GmPDIM (Protein disulfide isomerase family), Glycine max

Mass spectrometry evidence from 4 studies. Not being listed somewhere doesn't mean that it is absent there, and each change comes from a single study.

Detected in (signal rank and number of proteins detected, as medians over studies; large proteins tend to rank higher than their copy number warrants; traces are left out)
* root  #470 of 5500 (1 study)
* alternative protein food  #480 of 4300 (1 study)
* radicle  #540 of 3100 (1 study)
* leaf  #3600 of 7200 (1 study)